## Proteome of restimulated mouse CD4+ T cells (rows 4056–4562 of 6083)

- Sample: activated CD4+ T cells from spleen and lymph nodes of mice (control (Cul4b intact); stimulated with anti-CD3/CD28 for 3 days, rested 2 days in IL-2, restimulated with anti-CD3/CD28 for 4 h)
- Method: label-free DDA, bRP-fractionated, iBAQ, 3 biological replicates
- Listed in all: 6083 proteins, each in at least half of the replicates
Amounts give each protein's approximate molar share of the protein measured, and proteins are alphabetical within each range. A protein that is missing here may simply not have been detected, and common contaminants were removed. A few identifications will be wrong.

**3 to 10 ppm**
gene	protein
Aagab	Alpha- and gamma-adaptin-binding protein p34
Abhd12	Lysophosphatidylserine lipase ABHD12
Acad8	Isobutyryl-CoA dehydrogenase, mitochondrial
Acbd6	Acyl-CoA-binding domain-containing protein 6
Acox3	Peroxisomal acyl-coenzyme A oxidase 3
Acsf3	Malonate--CoA ligase ACSF3, mitochondrial
Acsl3	Fatty acid CoA ligase Acsl3
Adat2	tRNA-specific adenosine deaminase 2
Aftph	Aftiphilin
Ahsa2	Activator of 90 kDa heat shock protein ATPase homolog 2
Airim	AFG2-interacting ribosome maturation factor
Ankle2	Ankyrin repeat and LEM domain-containing protein 2
Ankrd28	Serine/threonine-protein phosphatase 6 regulatory ankyrin repeat subunit A
Ankzf1	tRNA endonuclease ANKZF1
Ap1s3	AP-1 complex subunit sigma-3
Arf3	ADP-ribosylation factor 3
Arfgef1	Brefeldin A-inhibited guanine nucleotide-exchange protein 1
Arhgef18	Rho guanine nucleotide exchange factor 18
Arhgef7	Rho guanine nucleotide exchange factor 7
Arid1b	AT-rich interactive domain-containing protein 1B
Arl2bp	ADP-ribosylation factor-like protein 2-binding protein
Arnt	Aryl hydrocarbon receptor nuclear translocator
Arrdc1	Arrestin domain-containing protein 1
Asap1	Arf-GAP with SH3 domain, ANK repeat and PH domain-containing protein 1
Ascc2	Activating signal cointegrator 1 complex subunit 2
Atp2b4	Plasma membrane calcium-transporting ATPase 4
Atpaf1	ATP synthase mitochondrial F1 complex assembly factor 1
Atpaf2	ATP synthase mitochondrial F1 complex assembly factor 2
Atxn2	Ataxin-2
Atxn3	Ataxin-3
Atxn7l3b	Ataxin-7-like protein 3B
B4galt1	Beta-1,4-galactosyltransferase 1
Bach2	Transcription regulator protein BACH2
Bag2	BAG family molecular chaperone regulator 2
Bcor	BCL-6 corepressor
Bloc1s4	Biogenesis of lysosome-related organelles complex 1 subunit 4
Bmp2k	BMP-2-inducible protein kinase
Bod1l	Biorientation of chromosomes in cell division protein 1-like 1
Bpnt2	Golgi-resident adenosine 3',5'-bisphosphate 3'-phosphatase
Brap	BRCA1-associated protein
Brat1	Integrator complex assembly factor BRAT1
Brd9	Bromodomain-containing protein 9
Brms1	Breast cancer metastasis-suppressor 1 homolog
Btg1	Protein BTG1
Bud13	BUD13 homolog
C2cd5	C2 domain-containing protein 5
Caap1	Caspase activity and apoptosis inhibitor 1
Camk1d	Calcium/calmodulin-dependent protein kinase type 1D
Card19	Caspase recruitment domain-containing protein 19
Ccdc127	Coiled-coil domain-containing protein 127
Ccdc134	Coiled-coil domain-containing protein 134
Ccdc69	Coiled-coil domain-containing protein 69
Ccdc97	Coiled-coil domain-containing protein 97
Ccl4	C-C motif chemokine 4
Ccnl2	Cyclin-L2
Cd27	CD27 antigen
Cd37	Leukocyte antigen CD37
Cdc20	Cell division cycle protein 20 homolog
Cdc27	Cell division cycle protein 27 homolog
Cdca3	Cell division cycle-associated protein 3
Cdk13	Cyclin-dependent kinase 13
Cdk19	Cyclin-dependent kinase 19
Cdpf1	Cysteine-rich DPF motif domain-containing protein 1
Cds2	Phosphatidate cytidylyltransferase 2
Cenpc	Centromere protein C
Cenph	Centromere protein H
Cenpk	Centromere protein K
Cenpx	Centromere protein X
Cep131	Centrosomal protein of 131 kDa
Cep41	Centrosomal protein of 41 kDa
Cep43	Centrosomal protein 43
Cers2	Ceramide synthase 2
Cfap298	Cilia- and flagella-associated protein 298
Chd1l	Chromodomain-helicase-DNA-binding protein 1-like
Chd2	Chromodomain-helicase-DNA-binding protein 2
Chek2	Serine/threonine-protein kinase Chk2
Chuk	Inhibitor of nuclear factor kappa-B kinase subunit alpha
Ciao2a	Cytosolic iron-sulfur assembly component 2A
Ciao3	Cytosolic iron-sulfur assembly component 3
Cit	Citron Rho-interacting kinase
Clasrp	CLK4-associating serine/arginine rich protein
Clptm1	Putative lipid scramblase CLPTM1
Cmah	Cytidine monophosphate-N-acetylneuraminic acid hydroxylase
Cnot7	CCR4-NOT transcription complex subunit 7
Cog1	Conserved oligomeric Golgi complex subunit 1
Cog3	Conserved oligomeric Golgi complex subunit 3
Cog6	Conserved oligomeric Golgi complex subunit 6
Cog8	Conserved oligomeric Golgi complex subunit 8
Coil	Coilin
Coq5	2-methoxy-6-polyprenyl-1,4-benzoquinol methylase, mitochondrial
Coq7	NADPH-dependent 3-demethoxyubiquinone 3-hydroxylase, mitochondrial
Cpped1	Serine/threonine-protein phosphatase CPPED1
Cript	Cysteine-rich PDZ-binding protein
Crtc2	CREB-regulated transcription coactivator 2
Crtc3	CREB-regulated transcription coactivator 3
Csnk1g1	Casein kinase I isoform gamma-1
Csrnp1	Cysteine/serine-rich nuclear protein 1
Cst3	Cystatin-C
Ctbs	Di-N-acetylchitobiase
Ctsl	Procathepsin L
Ctu1	Cytoplasmic tRNA 2-thiolation protein 1
Ctu2	Cytoplasmic tRNA 2-thiolation protein 2
Cul4a	Cullin-4A
Cwf19l2	CWF19-like protein 2
Cyld	Ubiquitin carboxyl-terminal hydrolase CYLD
Cyp11a1	Cholesterol side-chain cleavage enzyme, mitochondrial
Dapl1	Death-associated protein-like 1
Dcaf5	DDB1- and CUL4-associated factor 5
Dcakd	Dephospho-CoA kinase domain-containing protein
Dcp2	m7GpppN-mRNA hydrolase
Dcun1d2	DCN1-like protein 2
Ddx31	ATP-dependent DNA helicase DDX31
Ddx54	ATP-dependent RNA helicase DDX54
Ddx55	ATP-dependent RNA helicase DDX55
Dennd1c	DENN domain-containing protein 1C
Dennd6a	Protein DENND6A
Dffb	DNA fragmentation factor subunit beta
Dguok	Deoxyguanosine kinase, mitochondrial
Dhrs7b	Dehydrogenase/reductase SDR family member 7B
Diaph3	Protein diaphanous homolog 3
Dnaja4	DnaJ homolog subfamily A member 4
Dnajc15	DnaJ homolog subfamily C member 15
Dnajc21	DnaJ homolog subfamily C member 21
Dnajc5	DnaJ homolog subfamily C member 5
Dnase2	Deoxyribonuclease-2-alpha
Dnttip1	Deoxynucleotidyltransferase terminal-interacting protein 1
Dpp7	Dipeptidyl peptidase 2
Dpp8	Dipeptidyl peptidase 8
Dusp12	Dual specificity protein phosphatase 12
Dvl2	Segment polarity protein dishevelled homolog DVL-2
Dync1li2	Cytoplasmic dynein 1 light intermediate chain 2
Ecsit	Evolutionarily conserved signaling intermediate in Toll pathway, mitochondrial
Ehhadh	Peroxisomal bifunctional enzyme
Eif4g3	Eukaryotic translation initiation factor 4 gamma 3
Ell	RNA polymerase II elongation factor ELL
Elmo2	Engulfment and cell motility protein 2
Emc10	ER membrane protein complex subunit 10
Emc3	ER membrane protein complex subunit 3
Emc6	ER membrane protein complex subunit 6
Erbin	Erbin
Erc1	ELKS/Rab6-interacting/CAST family member 1
Ercc2	General transcription and DNA repair factor IIH helicase subunit XPD
Evi2b	Protein EVI2B
Exoc6	Exocyst complex component 6
Exog	Nuclease EXOG, mitochondrial
Fam111a	Serine protease FAM111A
Fam169b	Protein FAM169B
Fam221a	Protein FAM221A
Fanci	Fanconi anemia group I protein homolog
Fas	Tumor necrosis factor receptor superfamily member 6
Fbxl14	F-box/LRR-repeat protein 14
Fdx1	Adrenodoxin, mitochondrial
Fech	Ferrochelatase, mitochondrial
Fhip2a	FHF complex subunit HOOK interacting protein 2A
Fhit	Bis(5'-adenosyl)-triphosphatase
Fhod1	FH1/FH2 domain-containing protein 1
Fiz1	Flt3-interacting zinc finger protein 1
Fuca1	Tissue alpha-L-fucosidase
Fut8	Alpha-(1,6)-fucosyltransferase
Fxn	Frataxin, mitochondrial
Gaa	Lysosomal alpha-glucosidase
Galt	Galactose-1-phosphate uridylyltransferase
Gatm	Glycine amidinotransferase, mitochondrial
Gdpgp1	GDP-D-glucose phosphorylase 1
Gfm2	Ribosome-releasing factor 2, mitochondrial
Gimap6	GTPase IMAP family member 6
Gk	Glycerol kinase
Glrx2	Glutaredoxin-2, mitochondrial
Glul	Glutamine synthetase
Gns	N-acetylglucosamine-6-sulfatase
Gpaa1	GPI-anchor transamidase component GPAA1
Gpatch8	G patch domain-containing protein 8
Gramd4	GRAM domain-containing protein 4
Gripap1	GRIP1-associated protein 1
Grsf1	G-rich sequence factor 1
Gtf2a2	Transcription initiation factor IIA subunit 2
Gtf2h1	General transcription factor IIH subunit 1
Gtf2h2	General transcription factor IIH subunit 2
Gtf2h3	General transcription factor IIH subunit 3
Gtf3c1	General transcription factor 3C polypeptide 1
Gtse1	G2 and S phase-expressed protein 1
Gzmc	Granzyme C
Hars2	Histidine--tRNA ligase, mitochondrial
Haus7	HAUS augmin-like complex subunit 7
Haus8	HAUS augmin-like complex subunit 8
Hcfc2	Host cell factor 2
Hdac8	Histone deacetylase 8
Heatr5b	HEAT repeat-containing protein 5B
Hemk1	MTRF1L release factor glutamine methyltransferase
Hint3	Adenosine 5'-monophosphoramidase HINT3
Hip1r	Huntingtin-interacting protein 1-related protein
Hira	Protein HIRA
Hook3	Protein Hook homolog 3
Hsdl1	Inactive hydroxysteroid dehydrogenase-like protein 1
Hsf1	Heat shock factor protein 1
Hspbap1	HSPB1-associated protein 1
Hus1	Checkpoint protein HUS1
Hvcn1	Voltage-gated hydrogen channel 1
Hycc1	Hyccin
Iap	IgE-binding protein
Iba57	Iron-sulfur cluster assembly factor IBA57, mitochondrial
Igfbp4	Insulin-like growth factor-binding protein 4
Ikbke	Inhibitor of nuclear factor kappa-B kinase subunit epsilon
Il12rb1	Interleukin-12 receptor subunit beta-1
Il3	Interleukin-3
Inf2	Inverted formin-2
Ino80c	INO80 complex subunit C
Inpp5k	Inositol polyphosphate 5-phosphatase K
Ints2	Integrator complex subunit 2
Irf1	Interferon regulatory factor 1
Irf7	Interferon regulatory factor 7
Itga4	Integrin alpha-4
Itgb3	Integrin beta-3
Itk	Tyrosine-protein kinase ITK/TSK
Jade2	E3 ubiquitin-protein ligase Jade-2
Jak1	Tyrosine-protein kinase JAK1
Jaml	Junctional adhesion molecule-like
Jmjd7	Bifunctional peptidase and (3S)-lysyl hydroxylase Jmjd7
Jun	Transcription factor Jun
Kat5	Histone acetyltransferase KAT5
Kctd12	BTB/POZ domain-containing protein KCTD12
Kdm3a	Lysine-specific demethylase 3A
Kdm4a	Lysine-specific demethylase 4A
Kdsr	3-ketodihydrosphingosine reductase
Kif3b	Kinesin-like protein KIF3B
Klc4	Kinesin light chain 4
Klhl22	Kelch-like protein 22
Klhl6	Kelch-like protein 6
Kntc1	Kinetochore-associated protein 1
Kyat1	Kynurenine--oxoglutarate transaminase 1
Lars2	Probable leucine--tRNA ligase, mitochondrial
Lat	Linker for activation of T-cells family member 1
Leng1	Leukocyte receptor cluster member 1 homolog
Leng8	Leukocyte receptor cluster member 8 homolog
Lipe	Hormone-sensitive lipase
Lrba	Lipopolysaccharide-responsive and beige-like anchor protein
Lrrc57	Leucine-rich repeat-containing protein 57
Ltn1	E3 ubiquitin-protein ligase listerin
Ltv1	Protein LTV1 homolog
Ly75	Lymphocyte antigen 75
Mafg	Transcription factor MafG
Map2k6	Dual specificity mitogen-activated protein kinase kinase 6
Map2k7	Dual specificity mitogen-activated protein kinase kinase 7
Mau2	MAU2 chromatid cohesion factor homolog
Mbd1	Methyl-CpG-binding domain protein 1
Mbnl2	Muscleblind-like protein 2
Mcat	Malonyl-CoA-acyl carrier protein transacylase, mitochondrial
Mccc1	Methylcrotonoyl-CoA carboxylase subunit alpha, mitochondrial
Mcm3ap	Germinal-center associated nuclear protein
Mecp2	Methyl-CpG-binding protein 2
Med1	Mediator of RNA polymerase II transcription subunit 1
Med24	Mediator of RNA polymerase II transcription subunit 24
Med27	Mediator of RNA polymerase II transcription subunit 27
Med30	Mediator of RNA polymerase II transcription subunit 30
Med31	Mediator of RNA polymerase II transcription subunit 31
Med8	Mediator of RNA polymerase II transcription subunit 8
Med9	Mediator of RNA polymerase II transcription subunit 9
Mef2d	Myocyte-specific enhancer factor 2D
Mettl14	N(6)-adenosine-methyltransferase non-catalytic subunit METTL14
Mgat2	Alpha-1,6-mannosyl-glycoprotein 2-beta-N-acetylglucosaminyltransferase
Mia2	Melanoma inhibitory activity protein 2
Mia3	Transport and Golgi organization protein 1 homolog
Mif4gd	MIF4G domain-containing protein
Minpp1	Multiple inositol polyphosphate phosphatase 1
Mkln1	Muskelin
Mlkl	Mixed lineage kinase domain-like protein
Mmut	Methylmalonyl-CoA mutase, mitochondrial
Mnt	Max-binding protein MNT
Mphosph8	M-phase phosphoprotein 8
Mrpl32	Large ribosomal subunit protein bL32m
Mrpl34	Large ribosomal subunit protein bL34m
Mrps12	Small ribosomal subunit protein uS12m
Mrps15	Small ribosomal subunit protein uS15m
Mtf2	Metal-response element-binding transcription factor 2
Mtif2	Translation initiation factor IF-2, mitochondrial
Mtmr12	Myotubularin-related protein 12
Mtmr9	Myotubularin-related protein 9
Mtpap	Poly(A) RNA polymerase, mitochondrial
Myc	Myc proto-oncogene protein
Myh14	Myosin-14
Mysm1	Deubiquitinase MYSM1
Naaa	N-acylethanolamine-hydrolyzing acid amidase
Nacc1	Nucleus accumbens-associated protein 1
Ncf4	Neutrophil cytosol factor 4
Ndc1	Nucleoporin NDC1
Nfil3	Nuclear factor interleukin-3-regulated protein
Nfkbia	NF-kappa-B inhibitor alpha
Nfkbie	NF-kappa-B inhibitor epsilon
Nkiras2	NF-kappa-B inhibitor-interacting Ras-like protein 2
Nkrf	NF-kappa-B-repressing factor
Nme3	Nucleoside diphosphate kinase 3
Nme4	Nucleoside diphosphate kinase, mitochondrial
Nmnat1	Nicotinamide/nicotinic acid mononucleotide adenylyltransferase 1
Nnt	NAD(P) transhydrogenase, mitochondrial
Nol8	Nucleolar protein 8
Nom1	Nucleolar MIF4G domain-containing protein 1
Nqo1	NAD(P)H dehydrogenase [quinone] 1
Nrm	Nurim
Ntaq1	Protein N-terminal glutamine amidohydrolase
Nufip1	FMR1-interacting protein NUFIP1
Odr4	Protein odr-4 homolog
Opa3	Optic atrophy 3 protein homolog
Orc6	Origin recognition complex subunit 6
Ormdl2/Ormdl1	ORM1-like protein 2
Os9	Protein OS-9
Osbpl2	Oxysterol-binding protein-related protein 2
Oxnad1	Oxidoreductase NAD-binding domain-containing protein 1
Oxsm	3-oxoacyl-[acyl-carrier-protein] synthase, mitochondrial
Pars2	Probable proline--tRNA ligase, mitochondrial
Pced1b	PC-esterase domain-containing protein 1B
Pcnt	Pericentrin
Pdcl	Phosducin-like protein
Pecam1	Platelet endothelial cell adhesion molecule
Phc2	Polyhomeotic-like protein 2
Phc3	Polyhomeotic-like protein 3
Phf2	Lysine-specific demethylase PHF2
Phf8	Histone lysine demethylase PHF8
Phrf1	PHD and RING finger domain-containing protein 1
Pi4ka	Phosphatidylinositol 4-kinase alpha
Pigt	GPI-anchor transamidase component PIGT
Pik3c3	Phosphatidylinositol 3-kinase catalytic subunit type 3
Pik3r4	Phosphoinositide 3-kinase regulatory subunit 4
Pim1	Serine/threonine-protein kinase pim-1
Pimreg	Protein PIMREG
Pisd	Phosphatidylserine decarboxylase proenzyme, mitochondrial
Pitpnm1	Membrane-associated phosphatidylinositol transfer protein 1
Pkn2	Serine/threonine-protein kinase N2
Pkp4	Plakophilin-4
Poc1a	POC1 centriolar protein homolog A
Pole	DNA polymerase epsilon catalytic subunit A
Polr1b	DNA-directed RNA polymerase I subunit RPA2
Polr3c	DNA-directed RNA polymerase III subunit RPC3
Polr3f	DNA-directed RNA polymerase III subunit RPC6
Pon2	Serum paraoxonase/arylesterase 2
Pop4	Ribonuclease P protein subunit p29
Ppp1r12c	Protein phosphatase 1 regulatory subunit 12C
Ppp2r2d	Serine/threonine-protein phosphatase 2A 55 kDa regulatory subunit B delta isoform
Ppp4r1	Serine/threonine-protein phosphatase 4 regulatory subunit 1
Pter	N-acetyltaurine hydrolase
Ptges2	Prostaglandin E synthase 2
Ptpmt1	Phosphatidylglycerophosphatase and protein-tyrosine phosphatase 1
Ptpn22	Tyrosine-protein phosphatase non-receptor type 22
Ptpn23	Tyrosine-protein phosphatase non-receptor type 23
Ptrhd1	Putative peptidyl-tRNA hydrolase PTRHD1
Pxk	PX domain-containing protein kinase-like protein
Pygl	Glycogen phosphorylase, liver form
Q149G0	UPF0561 protein C2orf68 homolog
Q3TTL0	Uncharacterized protein C3orf38 homolog
Q3U6N9	UPF0488 protein C8orf33 homolog
Q9CWU4	UPF0690 protein C1orf52 homolog
Rab22a	Ras-related protein Rab-22A
Rab28	Ras-related protein Rab-28
Rab43	Ras-related protein Rab-43
Rabgef1	Rab5 GDP/GTP exchange factor
Rabggtb	Geranylgeranyl transferase type-2 subunit beta
Rad1	Cell cycle checkpoint protein RAD1
Rars2	Probable arginine--tRNA ligase, mitochondrial
Rassf1	Ras association domain-containing protein 1
Rb1	Retinoblastoma-associated protein
Rbm15b	Putative RNA-binding protein 15B
Rbm34	RNA-binding protein 34
Rbmx2	RNA-binding motif protein, X-linked 2
Rcbtb2	RCC1 and BTB domain-containing protein 2
Reep4	Receptor expression-enhancing protein 4
Relb	Transcription factor RelB
Reps1	RalBP1-associated Eps domain-containing protein 1
Rhot2	Mitochondrial Rho GTPase 2
Rimoc1	RAB7A-interacting MON1-CCZ1 complex subunit 1
Rin3	Ras and Rab interactor 3
Riok2	Serine/threonine-protein kinase RIO2
Rmdn1	Regulator of microtubule dynamics protein 1
Rmnd5a	E3 ubiquitin-protein ligase RMND5A
Rnaseh1	Ribonuclease H1
Rnasel	2-5A-dependent ribonuclease
Rnf14	E3 ubiquitin-protein ligase RNF14
Rnf213	E3 ubiquitin-protein ligase RNF213
Rnf214	RING finger protein 214
Rnpc3	RNA-binding region-containing protein 3
Rp2	Protein XRP2
rp9	Retinitis pigmentosa 9 protein homolog
Rpp38	Ribonuclease P protein subunit p38
Rpp40	Ribonuclease P protein subunit p40
Rprd1a	Regulation of nuclear pre-mRNA domain-containing protein 1A
Rpusd2	Pseudouridylate synthase RPUSD2
Rtn4	Reticulon-4
Rttn	Rotatin
Saraf	Store-operated calcium entry-associated regulatory factor
Scnm1	Sodium channel modifier 1
Sdad1	Protein SDA1 homolog
Sdcbp2	Syntenin-2
Sdhaf2	Succinate dehydrogenase assembly factor 2, mitochondrial
Selenoo	Protein adenylyltransferase SelO, mitochondrial
Sema4a	Semaphorin-4A
Senp7	Sentrin-specific protease 7
Shfl	Shiftless antiviral inhibitor of ribosomal frameshifting protein homolog
Slain2	SLAIN motif-containing protein 2
Slc16a3	Monocarboxylate transporter 4
Slc1a5	Neutral amino acid transporter B(0)
Slc25a25	Mitochondrial adenyl nucleotide antiporter SLC25A25
Slc39a7	Zinc transporter SLC39A7
Slc4a7	Sodium bicarbonate cotransporter 3
Smarca2	SWI/SNF-related matrix-associated actin-dependent regulator of chromatin subfamily A member 2
Smc1b	Structural maintenance of chromosomes protein 1B
Smg8	Nonsense-mediated mRNA decay factor SMG8
Smg9	Nonsense-mediated mRNA decay factor SMG9
Snap47	Synaptosomal-associated protein 47
Snx17	Sorting nexin-17
Spast	Spastin
Spg21	Maspardin
Spryd4	SPRY domain-containing protein 4
Ss18l2	SS18-like protein 2
Ssbp2	Single-stranded DNA-binding protein 2
Stam	Signal transducing adapter molecule 1
Stard5	StAR-related lipid transfer protein 5
Stim2	Stromal interaction molecule 2
Stx16	Syntaxin-16
Stx17	Syntaxin-17
Stx18	Syntaxin-18
Tab1	TGF-beta-activated kinase 1 and MAP3K7-binding protein 1
Tada1	Transcriptional adapter 1
Tada3	Transcriptional adapter 3
Taf1	Transcription initiation factor TFIID subunit 1
Taf5l	TAF5-like RNA polymerase II p300/CBP-associated factor-associated factor 65 kDa subunit 5L
Taf6l	TAF6-like RNA polymerase II p300/CBP-associated factor-associated factor 65 kDa subunit 6L
Taf8	Transcription initiation factor TFIID subunit 8
Tagap	T-cell activation Rho GTPase-activating protein
Tank	TRAF family member-associated NF-kappa-B activator
Tbc1d13	TBC1 domain family member 13
Tbc1d22a	TBC1 domain family member 22A
Tbc1d9b	TBC1 domain family member 9B
Tceanc2	Transcription elongation factor A N-terminal and central domain-containing protein 2
Tcf25	Ribosome quality control complex subunit TCF25
Tdrp	Testis development-related protein
Tent4b	Terminal nucleotidyltransferase 4B
Tfb1m	Dimethyladenosine transferase 1, mitochondrial
Timm17b	Mitochondrial import inner membrane translocase subunit Tim17-B
Tinf2	TERF1-interacting nuclear factor 2
Tle5	TLE family member 5
Tlk2	Serine/threonine-protein kinase tousled-like 2
Tmem214	Transmembrane protein 214
Tmem30a	Cell cycle control protein 50A
Tmem33	Transmembrane protein 33
Tmx4	Thioredoxin-related transmembrane protein 4
Tnf	Tumor necrosis factor
Tnfsf14	Tumor necrosis factor ligand superfamily member 14
Tnik	Traf2 and NCK-interacting protein kinase
Tollip	Toll-interacting protein
Topbp1	DNA topoisomerase 2-binding protein 1
Tor1b	Torsin-1B
Trappc11	Trafficking protein particle complex subunit 11
Trappc12	Trafficking protein particle complex subunit 12
Trappc6a	Trafficking protein particle complex subunit 6A
Trim24	Transcription intermediary factor 1-alpha
Trim65	E3 ubiquitin-protein ligase TRIM65
Trmt10c	tRNA methyltransferase 10 homolog C
Trnau1ap	tRNA selenocysteine 1-associated protein 1
Trp53inp1	Tumor protein p53-inducible nuclear protein 1
Trrap	Transformation/transcription domain-associated protein
Tsen15	tRNA-splicing endonuclease subunit Sen15
Tstd3	Thiosulfate sulfurtransferase/rhodanese-like domain-containing protein 3
Ttc27	Tetratricopeptide repeat protein 27
Tubgcp3	Gamma-tubulin complex component 3
Tut7	Terminal uridylyltransferase 7
Txnrd2	Thioredoxin reductase 2, mitochondrial
Tyw5	tRNA wybutosine-synthesizing protein 5
Ube4a	Ubiquitin conjugation factor E4 A
Ubr2	E3 ubiquitin-protein ligase UBR2
Uck1	Uridine-cytidine kinase 1
Uimc1	BRCA1-A complex subunit RAP80
Unc119	Protein unc-119 homolog A
Unk	RING finger protein unkempt homolog
Uqcc1	Ubiquinol-cytochrome c reductase complex assembly factor 1
Usb1	U6 snRNA phosphodiesterase 1
Usp16	Ubiquitin carboxyl-terminal hydrolase 16
Usp24	Ubiquitin carboxyl-terminal hydrolase 24
Usp48	Ubiquitin carboxyl-terminal hydrolase 48
Usp8	Ubiquitin carboxyl-terminal hydrolase 8
Uvrag	UV radiation resistance-associated protein
Uxt	Protein UXT
Vcl	Vinculin
Vipas39	Spermatogenesis-defective protein 39 homolog
Virma	Protein virilizer homolog
Vps33a	Vacuolar protein sorting-associated protein 33A
Washc4	WASH complex subunit 4
Wdfy1	WD repeat and FYVE domain-containing protein 1
Wdr44	WD repeat-containing protein 44
Wdr6	tRNA (34-2'-O)-methyltransferase regulator WDR6
Wdr83	WD repeat domain-containing protein 83
Ydjc	Carbohydrate deacetylase
Zcchc17	Zinc finger CCHC domain-containing protein 17
Zdhhc20	Palmitoyltransferase ZDHHC20
Zdhhc21	Palmitoyltransferase ZDHHC21
Zdhhc5	Palmitoyltransferase ZDHHC5
Zfand1	AN1-type zinc finger protein 1
Zfp62	Zinc finger protein 62
Zfyve19	Abscission/NoCut checkpoint regulator
Zgpat	Zinc finger CCCH-type with G patch domain-containing protein
Znf319	Zinc finger protein 319
Znf414	Zinc finger protein 414
Znf592	Zinc finger protein 592
Znf598	E3 ubiquitin-protein ligase ZNF598
Znf668	Zinc finger protein 668
Znf771	Zinc finger protein 771
Znf787	Zinc finger protein 787
Znf865	Zinc finger protein 865
Znhit3	Zinc finger HIT domain-containing protein 3
Znhit6	Box C/D snoRNA protein 1